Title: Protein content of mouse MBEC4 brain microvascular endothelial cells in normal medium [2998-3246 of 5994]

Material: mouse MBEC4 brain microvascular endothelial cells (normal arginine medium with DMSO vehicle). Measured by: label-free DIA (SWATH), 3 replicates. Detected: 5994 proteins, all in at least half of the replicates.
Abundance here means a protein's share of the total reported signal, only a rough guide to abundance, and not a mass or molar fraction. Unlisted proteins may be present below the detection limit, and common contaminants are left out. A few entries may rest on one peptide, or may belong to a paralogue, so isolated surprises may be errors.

2998. Mtnd1 – NADH-ubiquinone oxidoreductase chain 1: 41 ppm
2999. Ddi2 – Protein DDI1 homolog 2: 41 ppm
3000. Smarcd2 – SWI/SNF-related matrix-associated actin-dependent regulator of chromatin subfamily D member 2: 41 ppm
3001. Brcc3 – Lys-63-specific deubiquitinase BRCC36: 41 ppm
3002. Eed – Polycomb protein EED: 41 ppm
3003. Nt5dc2 – 5'-nucleotidase domain containing 2: 41 ppm
3004. Tbc1d10b – TBC1 domain family member 10B: 41 ppm
3005. Tor3a – Torsin-3A: 41 ppm
3006. Acy1 – Aminoacylase-1: 41 ppm
3007. Akap1 – A-kinase anchor protein 1, mitochondrial: 41 ppm
3008. Cnih4 – Protein cornichon homolog 4: 41 ppm
3009. Keap1 – Kelch-like ECH-associated protein 1: 41 ppm
3010. Mccc2 – Methylcrotonoyl-CoA carboxylase beta chain, mitochondrial: 41 ppm
3011. Lrch3 – DISP complex protein LRCH3: 41 ppm
3012. Stn1 – CST complex subunit STN1: 41 ppm
3013. Rbbp6 – E3 ubiquitin-protein ligase RBBP6: 41 ppm
3014. Hspbap1 – HSPB1-associated protein 1: 41 ppm
3015. Mrps25 – Small ribosomal subunit protein mS25: 41 ppm
3016. Ctdspl2 – CTD small phosphatase-like protein 2: 41 ppm
3017. Tmem65 – Transmembrane protein 65: 41 ppm
3018. Anapc4 – Anaphase-promoting complex subunit 4: 41 ppm
3019. Kif16b – Kinesin-like protein KIF16B: 41 ppm
3020. Rai14 – Ankycorbin: 41 ppm
3021. Pdcd2 – Programmed cell death protein 2: 41 ppm
3022. Eml1 – Echinoderm microtubule-associated protein-like 1: 41 ppm
3023. Sts – Steryl-sulfatase: 41 ppm
3024. Ric8b/Ric8a – Chaperone Ric-8B: 41 ppm
3025. Mkrn2 – E3 ubiquitin-protein ligase makorin-2: 41 ppm
3026. Ppox – Protoporphyrinogen oxidase: 41 ppm
3027. Ccnh – Cyclin-H: 41 ppm
3028. Mtpap – Poly(A) RNA polymerase, mitochondrial: 41 ppm
3029. Wls – Protein wntless homolog: 41 ppm
3030. Nqo1 – NAD(P)H dehydrogenase [quinone] 1: 41 ppm
3031. Wdr48 – WD repeat-containing protein 48: 41 ppm
3032. Col1a1 – Collagen alpha-1(I) chain: 41 ppm
3033. Mrpl21 – Large ribosomal subunit protein bL21m: 41 ppm
3034. Pum1 – Pumilio homolog 1: 41 ppm
3035. Nol6 – Nucleolar protein 6: 41 ppm
3036. Morc2a – ATPase MORC2A: 40 ppm
3037. Agfg1 – Arf-GAP domain and FG repeat-containing protein 1: 40 ppm
3038. Tsc22d4 – TSC22 domain family protein 4: 40 ppm
3039. Golgb1 – Golgi autoantigen, golgin subfamily b, macrogolgin 1: 40 ppm
3040. Soat1 – Sterol O-acyltransferase 1: 40 ppm
3041. Ilvbl – 2-hydroxyacyl-CoA lyase 2: 40 ppm
3042. Rpp38 – Ribonuclease P protein subunit p38: 40 ppm
3043. Cd2bp2 – CD2 antigen cytoplasmic tail-binding protein 2: 40 ppm
3044. Mospd2 – Motile sperm domain-containing protein 2: 40 ppm
3045. Tmem176b – Transmembrane protein 176B: 40 ppm
3046. Elp6 – Elongator complex protein 6: 40 ppm
3047. Chlsn – Cholesin: 40 ppm
3048. Yeats2 – YEATS domain-containing protein 2: 40 ppm
3049. Obsl1 – Obscurin-like protein 1: 40 ppm
3050. Rab11fip1 – Rab11 family-interacting protein 1: 40 ppm
3051. Anapc5 – Anaphase-promoting complex subunit 5: 40 ppm
3052. Trrap – Transformation/transcription domain-associated protein: 40 ppm
3053. Smpd2 – Sphingomyelin phosphodiesterase 2: 40 ppm
3054. Ldlr – Low-density lipoprotein receptor: 40 ppm
3055. Irgm1 – Immunity-related GTPase family M protein 1: 40 ppm
3056. Mrpl19 – Large ribosomal subunit protein bL19m: 40 ppm
3057. Zc3hc1 – Zinc finger C3HC-type protein 1: 40 ppm
3058. Prkab1/Prkab2 – 5'-AMP-activated protein kinase subunit beta-1: 40 ppm
3059. Thoc6 – THO complex subunit 6 homolog: 40 ppm
3060. Igf2r – Cation-independent mannose-6-phosphate receptor: 40 ppm
3061. Nudcd3 – NudC domain-containing protein 3: 40 ppm
3062. Nelfe – Negative elongation factor E: 40 ppm
3063. Hmbs – Porphobilinogen deaminase: 40 ppm
3064. Tab1 – TGF-beta-activated kinase 1 and MAP3K7-binding protein 1: 40 ppm
3065. Nelfb – Negative elongation factor B: 40 ppm
3066. Dnajc11 – DnaJ homolog subfamily C member 11: 40 ppm
3067. Wapl – Wings apart-like protein homolog: 40 ppm
3068. Ndufb9 – NADH dehydrogenase [ubiquinone] 1 beta subcomplex subunit 9: 40 ppm
3069. Tubgcp2 – Gamma-tubulin complex component 2: 40 ppm
3070. Eipr1 – EARP and GARP complex-interacting protein 1: 40 ppm
3071. Tpx2 – Targeting protein for Xklp2: 40 ppm
3072. Smad1/Smad5 – Mothers against decapentaplegic homolog 1: 40 ppm
3073. Ubqln4 – Ubiquilin-4: 40 ppm
3074. Sirt1 – NAD-dependent protein deacetylase sirtuin-1: 40 ppm
3075. Dock11 – Dedicator of cytokinesis protein 11: 40 ppm
3076. Shcbp1 – SHC SH2 domain-binding protein 1: 40 ppm
3077. Rbx1 – E3 ubiquitin-protein ligase RBX1: 40 ppm
3078. Mxra7 – Matrix-remodeling-associated protein 7: 40 ppm
3079. Ube2g1 – Ubiquitin-conjugating enzyme E2 G1: 40 ppm
3080. Tmem147 – BOS complex subunit TMEM147: 40 ppm
3081. Dhx37 – DEAH (Asp-Glu-Ala-His) box polypeptide 37: 40 ppm
3082. Papss1 – Bifunctional 3'-phosphoadenosine 5'-phosphosulfate synthase 1: 40 ppm
3083. Mrpl48 – Large ribosomal subunit protein mL48: 40 ppm
3084. Steep1 – STING ER exit protein: 40 ppm
3085. Mpi – Mannose-6-phosphate isomerase: 39 ppm
3086. Dip2b – Disco-interacting protein 2 homolog B: 39 ppm
3087. Usp19 – Ubiquitin carboxyl-terminal hydrolase 19: 39 ppm
3088. Tp53bp1 – TP53-binding protein 1: 39 ppm
3089. Med16 – Mediator of RNA polymerase II transcription subunit 16: 39 ppm
3090. Fdx1 – Adrenodoxin, mitochondrial: 39 ppm
3091. Coro7 – Coronin-7: 39 ppm
3092. Amacr – Alpha-methylacyl-CoA racemase: 39 ppm
3093. Lrrc58 – Leucine-rich repeat-containing protein 58: 39 ppm
3094. Abt1 – Activator of basal transcription 1: 39 ppm
3095. Haus5 – HAUS augmin-like complex subunit 5: 39 ppm
3096. Mrpl46 – Large ribosomal subunit protein mL46: 39 ppm
3097. Ube2o – (E3-independent) E2 ubiquitin-conjugating enzyme UBE2O: 39 ppm
3098. Spag7 – Sperm-associated antigen 7: 39 ppm
3099. Imp3 – U3 small nucleolar ribonucleoprotein protein IMP3: 39 ppm
3100. Cgnl1 – Cingulin-like protein 1: 39 ppm
3101. Becn1 – Beclin-1: 39 ppm
3102. Vta1 – Vacuolar protein sorting-associated protein VTA1 homolog: 39 ppm
3103. Ccdc86 – Coiled-coil domain-containing protein 86: 39 ppm
3104. Ddhd2 – Triacylglycerol hydrolase DDHD2: 39 ppm
3105. Scarb2 – Lysosome membrane protein 2: 39 ppm
3106. Bicd2 – Protein bicaudal D homolog 2: 39 ppm
3107. Timm29 – Mitochondrial import inner membrane translocase subunit Tim29: 39 ppm
3108. Coq9 – Ubiquinone biosynthesis protein COQ9, mitochondrial: 39 ppm
3109. Nsd3 – Histone-lysine N-methyltransferase NSD3: 39 ppm
3110. Akr7a2 – Aflatoxin B1 aldehyde reductase member 2: 39 ppm
3111. Farp2 – FERM, ARHGEF and pleckstrin domain-containing protein 2: 39 ppm
3112. Natd1 – Protein NATD1: 39 ppm
3113. Gnao1 – Guanine nucleotide-binding protein G(o) subunit alpha: 39 ppm
3114. Dsn1 – Kinetochore-associated protein DSN1 homolog: 39 ppm
3115. Ier3ip1 – Immediate early response 3-interacting protein 1: 39 ppm
3116. Cers5 – Ceramide synthase 5: 39 ppm
3117. Exoc5 – Exocyst complex component 5: 39 ppm
3118. Casp8 – Caspase-8: 39 ppm
3119. Mrpl44 – Large ribosomal subunit protein mL44: 39 ppm
3120. Cops7b – COP9 signalosome complex subunit 7b: 39 ppm
3121. Ciao1 – Probable cytosolic iron-sulfur protein assembly protein CIAO1: 39 ppm
3122. Urb2 – URB2 ribosome biogenesis 2 homolog (S. cerevisiae): 39 ppm
3123. Golga2 – Golgin subfamily A member 2: 39 ppm
3124. Washc5 – WASH complex subunit 5: 39 ppm
3125. Grcc10 – Protein C10: 39 ppm
3126. Tax1bp3 – Tax1-binding protein 3: 39 ppm
3127. Srsf4 – Serine/arginine-rich splicing factor 4: 39 ppm
3128. Ift27 – Intraflagellar transport protein 27 homolog: 39 ppm
3129. Dhrs13 – Dehydrogenase/reductase SDR family member 13: 39 ppm
3130. Sdad1 – Protein SDA1 homolog: 39 ppm
3131. Pex19 – Peroxisomal biogenesis factor 19: 39 ppm
3132. Trmt6 – tRNA (adenine(58)-N(1))-methyltransferase non-catalytic subunit TRM6: 39 ppm
3133. Stxbp3 – Syntaxin-binding protein 3: 38 ppm
3134. Utp23 – rRNA-processing protein UTP23 homolog: 38 ppm
3135. Ppp1r10 – Serine/threonine-protein phosphatase 1 regulatory subunit 10: 38 ppm
3136. Ptk2 – Focal adhesion kinase 1: 38 ppm
3137. Dnaaf5 – Dynein axonemal assembly factor 5: 38 ppm
3138. Stambp – STAM-binding protein: 38 ppm
3139. Col4a1 – Collagen alpha-1(IV) chain: 38 ppm
3140. Nle1 – Notchless protein homolog 1: 38 ppm
3141. Dmap1 – DNA methyltransferase 1-associated protein 1: 38 ppm
3142. Mmtag2 – Multiple myeloma tumor-associated protein 2 homolog: 38 ppm
3143. Atp6v0a1 – V-type proton ATPase 116 kDa subunit a 1: 38 ppm
3144. Poglut1 – Protein O-glucosyltransferase 1: 38 ppm
3145. Mfsd1 – Lysosomal dipeptide transporter MFSD1: 38 ppm
3146. Cdk18/Cdk17 – Cyclin-dependent kinase 18: 38 ppm
3147. Zc3h11a – Zinc finger CCCH domain-containing protein 11A: 38 ppm
3148. Ints12 – Integrator complex subunit 12: 38 ppm
3149. Setd3 – Actin-histidine N-methyltransferase: 38 ppm
3150. Mrps35 – Small ribosomal subunit protein mS35: 38 ppm
3151. Clpb – Mitochondrial disaggregase: 38 ppm
3152. Erh – Enhancer of rudimentary homolog: 38 ppm
3153. Xrcc1 – DNA repair protein XRCC1: 38 ppm
3154. Dhx16 – RNA helicase: 38 ppm
3155. Tst – Thiosulfate sulfurtransferase: 38 ppm
3156. Papola – Poly(A) polymerase alpha: 38 ppm
3157. Mcat – Malonyl-CoA-acyl carrier protein transacylase, mitochondrial: 38 ppm
3158. Q8C3W1 – Uncharacterized protein C1orf198 homolog: 38 ppm
3159. Sdf4 – 45 kDa calcium-binding protein: 38 ppm
3160. Ubfd1 – Ubiquitin domain-containing protein UBFD1: 38 ppm
3161. Cdc42bpb – Serine/threonine-protein kinase MRCK beta: 38 ppm
3162. Tulp3 – Tubby-related protein 3: 38 ppm
3163. Gulp1 – PTB domain-containing engulfment adapter protein 1: 38 ppm
3164. Ccdc9 – Coiled-coil domain-containing protein 9: 38 ppm
3165. Krtcap2 – Dolichyl-diphosphooligosaccharide--protein glycosyltransferase subunit KCP2: 38 ppm
3166. Ifitm2 – Interferon-induced transmembrane protein 2: 38 ppm
3167. Csad – Cysteine sulfinic acid decarboxylase: 38 ppm
3168. Rock2 – Rho-associated protein kinase 2: 38 ppm
3169. Casp7 – Caspase-7: 38 ppm
3170. Nit2 – Omega-amidase NIT2: 38 ppm
3171. Adrm1 – Proteasomal ubiquitin receptor ADRM1: 38 ppm
3172. Med1 – Mediator of RNA polymerase II transcription subunit 1: 38 ppm
3173. Fbxo2 – F-box only protein 2: 38 ppm
3174. Pfdn4 – Prefoldin subunit 4: 38 ppm
3175. Snap23 – Synaptosomal-associated protein 23: 38 ppm
3176. Cyb561d2 – Transmembrane reductase CYB561D2: 38 ppm
3177. Bclaf3 – BCLAF1 and THRAP3 family member 3: 38 ppm
3178. Sfr1 – Swi5-dependent recombination DNA repair protein 1 homolog: 37 ppm
3179. Trabd – TraB domain-containing protein: 37 ppm
3180. Ezr – Ezrin: 37 ppm
3181. P2rx4 – P2X purinoceptor 4: 37 ppm
3182. Agpat3 – 1-acyl-sn-glycerol-3-phosphate acyltransferase gamma: 37 ppm
3183. Prrc1 – Protein PRRC1: 37 ppm
3184. Wrnip1 – ATPase WRNIP1: 37 ppm
3185. Hbs1l – HBS1-like protein: 37 ppm
3186. Rpp40 – Ribonuclease P protein subunit p40: 37 ppm
3187. Hnrnph3 – Heterogeneous nuclear ribonucleoprotein H3: 37 ppm
3188. Hddc2 – 5'-deoxynucleotidase HDDC2: 37 ppm
3189. Rrp1b – Ribosomal RNA processing protein 1 homolog B: 37 ppm
3190. Mrps34 – Small ribosomal subunit protein mS34: 37 ppm
3191. Stat6 – Signal transducer and transcription activator 6: 37 ppm
3192. Osbpl8 – Oxysterol-binding protein-related protein 8: 37 ppm
3193. Rbbp5 – Retinoblastoma-binding protein 5: 37 ppm
3194. Abcc1 – Multidrug resistance-associated protein 1: 37 ppm
3195. Pih1d1 – PIH1 domain-containing protein 1: 37 ppm
3196. Ipo11 – Importin-11: 37 ppm
3197. Pde12 – 2',5'-phosphodiesterase 12: 37 ppm
3198. Aamp – Angio-associated migratory protein: 37 ppm
3199. Naglu – Alpha-N-acetylglucosaminidase: 37 ppm
3200. Mrps23 – Small ribosomal subunit protein mS23: 37 ppm
3201. Ttc27 – Tetratricopeptide repeat protein 27: 37 ppm
3202. Tsc22d1 – TSC22 domain family protein 1: 37 ppm
3203. Ube2s – Ubiquitin-conjugating enzyme E2 S: 37 ppm
3204. Hsbp1 – Heat shock factor-binding protein 1: 37 ppm
3205. Gtf2e2 – General transcription factor IIE subunit 2: 37 ppm
3206. Xiap – E3 ubiquitin-protein ligase XIAP: 37 ppm
3207. Golga7 – Golgin subfamily A member 7: 37 ppm
3208. Dpm3 – Dolichol-phosphate mannosyltransferase subunit 3: 37 ppm
3209. Grk3/Grk2 – G protein-coupled receptor kinase 3: 37 ppm
3210. Morf4l1 – Mortality factor 4-like protein 1: 37 ppm
3211. Pelo – Protein pelota homolog: 37 ppm
3212. Kpna1 – Importin subunit alpha-5: 37 ppm
3213. Gdpd1 – Lysophospholipase D GDPD1: 37 ppm
3214. Csnk1d/Csnk1e – Casein kinase I isoform delta: 37 ppm
3215. Kmt2d – Histone-lysine N-methyltransferase 2D: 37 ppm
3216. Lactb2 – Endoribonuclease LACTB2: 37 ppm
3217. Ppp1r13b – Apoptosis-stimulating of p53 protein 1: 37 ppm
3218. Gtf3c1 – General transcription factor 3C polypeptide 1: 37 ppm
3219. Smoc1 – SPARC-related modular calcium-binding protein 1: 37 ppm
3220. Scamp1 – Secretory carrier-associated membrane protein 1: 37 ppm
3221. Ern2 – Serine/threonine-protein kinase/endoribonuclease IRE2: 37 ppm
3222. Bad – Bcl2-associated agonist of cell death: 37 ppm
3223. Dzip3 – E3 ubiquitin-protein ligase DZIP3: 37 ppm
3224. Map4k5 – Mitogen-activated protein kinase kinase kinase kinase 5: 37 ppm
3225. Rlig1 – RNA ligase 1: 37 ppm
3226. Dpp9 – Dipeptidyl peptidase 9: 37 ppm
3227. Iqcb1 – IQ calmodulin-binding motif-containing protein 1: 36 ppm
3228. Saal1 – Protein SAAL1: 36 ppm
3229. Nfkb1 – Nuclear factor NF-kappa-B p105 subunit: 36 ppm
3230. Hip1 – Huntingtin-interacting protein 1: 36 ppm
3231. Cdc26 – Anaphase-promoting complex subunit CDC26: 36 ppm
3232. Slc6a6 – Sodium- and chloride-dependent taurine transporter: 36 ppm
3233. Klc4 – Kinesin light chain 4: 36 ppm
3234. Srbd1 – S1 RNA-binding domain-containing protein 1: 36 ppm
3235. Tmem63a – Mechanosensitive cation channel TMEM63A: 36 ppm
3236. Cdkn1b – Cyclin-dependent kinase inhibitor 1B: 36 ppm
3237. Cavin2 – Caveolae-associated protein 2: 36 ppm
3238. Mapkapk5 – MAP kinase-activated protein kinase 5: 36 ppm
3239. Pals2 – Protein PALS2: 36 ppm
3240. Clcn3/Clcn4 – H(+)/Cl(-) exchange transporter 3: 36 ppm
3241. Taco1 – Translational activator of cytochrome c oxidase 1: 36 ppm
3242. Gba1 – Lysosomal acid glucosylceramidase: 36 ppm
3243. Ssu72 – RNA polymerase II subunit A C-terminal domain phosphatase SSU72: 36 ppm
3244. Rars2 – Probable arginine--tRNA ligase, mitochondrial: 36 ppm
3245. Fto – Alpha-ketoglutarate-dependent dioxygenase FTO: 36 ppm
3246. Tbc1d10a – TBC1 domain family member 10A: 36 ppm